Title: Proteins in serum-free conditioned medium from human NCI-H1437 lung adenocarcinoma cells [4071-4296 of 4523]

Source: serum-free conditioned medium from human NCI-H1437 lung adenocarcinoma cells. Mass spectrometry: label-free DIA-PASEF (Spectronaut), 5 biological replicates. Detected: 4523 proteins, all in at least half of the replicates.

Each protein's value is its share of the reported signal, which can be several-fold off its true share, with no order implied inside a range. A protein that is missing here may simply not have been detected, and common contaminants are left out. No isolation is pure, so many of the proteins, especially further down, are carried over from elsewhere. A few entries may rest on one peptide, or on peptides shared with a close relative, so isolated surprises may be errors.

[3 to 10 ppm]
ABHD11: annotated in: mitochondrion; ACCS; ACOX1: annotated in: peroxisome; ACSL4: annotated in: mitochondrion and peroxisome; ADGRE5: annotated in: cell membrane and secreted; AFF4: annotated in: nucleus and chromosome; AFG3L2: annotated in: mitochondrion; AGAP3: annotated in: cytoplasm; AKAP8L: annotated in: nucleus and pml body; AKT1: annotated in: cytoplasm and nucleus; ANAPC5: annotated in: nucleus and cytoplasm; ANKRD17: annotated in: cytoplasm and nucleus; ARHGAP12; ARHGAP18: annotated in: cytoplasm; ARHGEF18: annotated in: cytoplasm and cytoskeleton; ASB9: annotated in: mitochondrion; ATF6: annotated in: endoplasmic reticulum and Golgi; ATF7IP: annotated in: nucleus; ATP6V0D1: annotated in: membrane and lysosome; AURKB: annotated in: nucleus and chromosome; BCR: annotated in: postsynaptic density and cell projection; BLOC1S3: annotated in: cytoplasm; BMS1: annotated in: nucleus and nucleolus; BOD1L1: annotated in: chromosome; BORCS6: annotated in: lysosome; BORCS7: annotated in: lysosome; BRD8: annotated in: nucleus.
BST1: annotated in: cell membrane; C1orf198: annotated in: cytoplasm; CAMK2G: annotated in: sarcoplasmic reticulum membrane; CAMSAP1: annotated in: cytoplasm and cytoskeleton; CAMSAP2: annotated in: cytoplasm and cytoskeleton; CAP2: annotated in: cell membrane; CARMIL1: annotated in: cytoplasm and cytoskeleton; CASP7: annotated in: cytoplasm and cytosol; CCDC112: annotated in: cytoplasm and cytoskeleton; CCDC149; CCDC47: annotated in: endoplasmic reticulum and rough endoplasmic reticulum membrane; CCNDBP1: annotated in: cytoplasm and nucleus; CDC42EP4: annotated in: endomembrane system and cytoplasm; CDCA3: annotated in: cytoplasm and cytosol; CDKN2AIP: annotated in: nucleus and nucleoplasm; CERS2: annotated in: endoplasmic reticulum; CETN3: annotated in: cytoplasm and cytoskeleton; CFAP36: annotated in: nucleus and cytoplasm; CHTOP: annotated in: nucleus and nucleolus; CLASP2: annotated in: cytoplasm and cytoskeleton; CLDN7: annotated in: cell membrane and basolateral cell membrane; CLPB: annotated in: mitochondrion; CMSS1; CMTR1: annotated in: nucleus; CNTNAP3: annotated in: cell membrane and secreted; COMMD10: annotated in: cytoplasm and nucleus; CPNE8.
CUEDC2: annotated in: cytoplasm and nucleus; CWC15: annotated in: nucleus; CYC1: annotated in: mitochondrion; DNAJA4: annotated in: membrane; DNAJB9: annotated in: endoplasmic reticulum; DRAP1: annotated in: nucleus; DTX3L: annotated in: cytoplasm and nucleus; DUS3L; DVL2: annotated in: cell membrane and cytoplasm; DYNLT1: annotated in: Golgi and cytoplasm; DYNLT3: annotated in: nucleus and cytoplasm; EDC3: annotated in: cytoplasm and p-body; EFHD1: annotated in: mitochondrion; EHBP1: annotated in: cytoplasm and membrane; ENG: annotated in: cell membrane; EPB41L2: annotated in: cytoplasm and cytoskeleton; EPS8L1: annotated in: cytoplasm; ERI1: annotated in: cytoplasm and nucleus; ERICH5; ERLIN1: annotated in: endoplasmic reticulum; ERO1B: annotated in: endoplasmic reticulum; EXOC5: annotated in: cytoplasm and midbody; FAM136A; FERMT3: annotated in: cell projection and podosome; FKBP15: annotated in: cytoplasm and cell projection; FLNC: annotated in: cytoplasm and membrane; FOSL2: annotated in: nucleus.
FRYL; GATD1: annotated in: secreted and early endosome; GOLGA4: annotated in: cytoplasm and Golgi; GON7: annotated in: nucleus; GPRIN1: annotated in: cell membrane and cell projection; GTF3C2: annotated in: nucleus; HDHD3; HMGN4: annotated in: nucleus; HNRNPLL; HOOK1: annotated in: cytoplasm and cytoskeleton; HOOK3: annotated in: cytoplasm and cytoskeleton; HTT: annotated in: cytoplasm and nucleus; IFIT1: annotated in: cytoplasm; IGF2BP2: annotated in: nucleus and cytoplasm; IQGAP3; ISCA2: annotated in: mitochondrion; JUNB: annotated in: nucleus; JUND: annotated in: nucleus; KAT7: annotated in: nucleus and chromosome; KCMF1: annotated in: cytoplasm and late endosome; KIAA1143; KIF15: annotated in: cytoplasm and cytoskeleton; KLHDC4; LRWD1: annotated in: nucleus and chromosome; LSM14B: annotated in: cytoplasm and cytoplasmic ribonucleoprotein granule; MAD1L1: annotated in: nucleus and chromosome; MAP3K7: annotated in: cytoplasm and cell membrane.
MAP4K4: annotated in: cytoplasm; MAP4K5: annotated in: cytoplasm; MCC: annotated in: cell membrane and cell projection; MECP2: annotated in: nucleus; MEGF8: annotated in: membrane; METTL1: annotated in: nucleus; METTL2B: annotated in: cytoplasm; MGME1: annotated in: mitochondrion; MIF4GD: annotated in: cytoplasm and nucleus; MKLN1: annotated in: cytoplasm and cytosol; MLYCD: annotated in: cytoplasm and mitochondrion; MNAT1: annotated in: nucleus; MORC2: annotated in: nucleus and cytoplasm; MORC3: annotated in: nucleus and nucleoplasm; MRPL4: annotated in: mitochondrion; MTMR3: annotated in: cytoplasm and cytosol; MVB12B: annotated in: endosome and late endosome membrane; NAA30: annotated in: cytoplasm and nucleus; NCAPD3: annotated in: nucleus; NCOR2: annotated in: nucleus; NEDD1: annotated in: cytoplasm and cytoskeleton; NEMF: annotated in: cytoplasm and cytosol; NHSL1; NMES1: annotated in: nucleus; NOL7: annotated in: nucleus and nucleolus; NRF1: annotated in: nucleus; NSRP1: annotated in: nucleus.
NUDT15; NXT2: annotated in: nucleus and cytoplasm; OTUD4: annotated in: cytoplasm and nucleus; OXR1: annotated in: mitochondrion; PAF1: annotated in: nucleus; PALM: annotated in: cell membrane and cell projection; PANK4: annotated in: cytoplasm; PAPLN: annotated in: secreted; PCCA: annotated in: mitochondrion; PCCB: annotated in: mitochondrion; PCSK1N: annotated in: secreted and Golgi; PDCD11: annotated in: nucleus and nucleolus; PDCD2L; PHIP: annotated in: nucleus; PLEKHA5: annotated in: cytoplasm; POLA1: annotated in: nucleus and cytoplasm; POLR2C: annotated in: nucleus; POLR2M; PPFIBP1: annotated in: cytoplasm and cell cortex; PRPF39: annotated in: nucleus; PTX3: annotated in: secreted; RAB23: annotated in: cell membrane and cytoplasm; RANBP9: annotated in: cytoplasm and nucleus; RASAL2; RBM34: annotated in: nucleus and nucleolus; RBM47: annotated in: nucleus and cytoplasm; RDH13: annotated in: mitochondrion.
REEP4: annotated in: endoplasmic reticulum; RHOB: annotated in: late endosome membrane and cell membrane; RND3: annotated in: Golgi; RNF25: annotated in: cytoplasm; RPL37: annotated in: cytoplasm; RSPRY1: annotated in: secreted; RSRC2; RTF1: annotated in: nucleus and nucleoplasm; SAMHD1: annotated in: nucleus and chromosome; SLC1A4: annotated in: membrane and melanosome; SLC4A2: annotated in: apical cell membrane and basolateral cell membrane; SLU7: annotated in: nucleus and cytoplasm; SMG9; SPAST: annotated in: membrane and endoplasmic reticulum; SPC24: annotated in: nucleus and chromosome; SPIN1: annotated in: nucleus and nucleolus; STRA6: annotated in: cell membrane; SVIL: annotated in: cell membrane and cytoplasm; SYNRG: annotated in: cytoplasm and Golgi; TAF6L: annotated in: nucleus; TAP1: annotated in: endoplasmic reticulum; TATDN3: annotated in: nucleus; TBL2; TBL3: annotated in: nucleus and nucleolus; TCF20: annotated in: nucleus; TCN1: annotated in: secreted; TFDP1: annotated in: nucleus and cytoplasm.
TGFBR2: annotated in: cell membrane and membrane raft; THBS3; TMF1: annotated in: cytoplasm and nucleus; TMX2: annotated in: endoplasmic reticulum and mitochondrion; TNS4: annotated in: cell junction and focal adhesion; TOM1L1: annotated in: Golgi and endosome membrane; TRIM21: annotated in: cytoplasm and cytoplasmic vesicle; TRIR; TRMT1: annotated in: mitochondrion and nucleus; TRUB1: annotated in: nucleus and cytoplasm; TTC9C; TUBGCP3: annotated in: cytoplasm and cytoskeleton; TXNRD3: annotated in: cytoplasm and nucleus; UNK: annotated in: cytoplasm; USP48: annotated in: cytoplasm and nucleus; UTP20: annotated in: nucleus and nucleolus; VCPIP1: annotated in: nucleus and cytoplasm; VPS33A: annotated in: cytoplasmic vesicle and late endosome membrane; VPS33B: annotated in: late endosome membrane and lysosome; VPS51: annotated in: Golgi and recycling endosome; WAC: annotated in: nucleus; WDFY1: annotated in: early endosome; WDR26: annotated in: cytoplasm and nucleus; WDR36: annotated in: nucleus and nucleolus; WDR46: annotated in: nucleus and nucleolus; XAB2: annotated in: nucleus; YIPF5: annotated in: endoplasmic reticulum and Golgi.
YJU2: annotated in: nucleus; YY1: annotated in: nucleus; ZAN: annotated in: cell membrane; ZC3H4: annotated in: chromosome; ZCRB1: annotated in: nucleus and nucleoplasm; ZHX2: annotated in: nucleus; ZMYM4; ZMYND8: annotated in: nucleus and chromosome; ZNF598: annotated in: cytoplasm and cytosol; ZNF609: annotated in: nucleus.